Glutamine amidotransferase type-2 domain-containing protein (LOC101246028), Solanum lycopersicum

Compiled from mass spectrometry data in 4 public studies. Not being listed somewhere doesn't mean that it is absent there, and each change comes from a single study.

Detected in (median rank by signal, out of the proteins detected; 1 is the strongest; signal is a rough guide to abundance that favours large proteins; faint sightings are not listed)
• leaf [#12 of 2100 (1 study)]
• stamen [#210 of 2100 (1 study)]

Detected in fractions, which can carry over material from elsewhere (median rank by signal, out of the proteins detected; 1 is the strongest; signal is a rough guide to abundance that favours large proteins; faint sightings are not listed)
• phloem exudate [#63 of 1900 (1 study)]
• leaf, apoplast [#130 of 520 (1 study)]